TGGT1_281510 – putative ribonuclease H1 large subunit in Toxoplasma gondii

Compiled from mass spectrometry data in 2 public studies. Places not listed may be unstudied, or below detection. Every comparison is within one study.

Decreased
- iron depletion (deferoxamine) vs control, in Toxoplasma gondii GT1 tachyzoites purified from infected human foreskin fibroblast cultures: 11-fold (n=3)
- 1% oxygen vs 21% oxygen, in parasites with wild-type TgPRO, in Toxoplasma gondii tachyzoites (RH dKU80 background) complemented with TgPRO, grown in human fibroblasts and isolated: 1.5-fold (n=3)
- 1% oxygen vs 21% oxygen, in parasites with RNA-binding-deficient TgPRO mutant, in Toxoplasma gondii tachyzoites (RH dKU80 background) complemented with TgPRO, grown in human fibroblasts and isolated: 1.5-fold (n=3)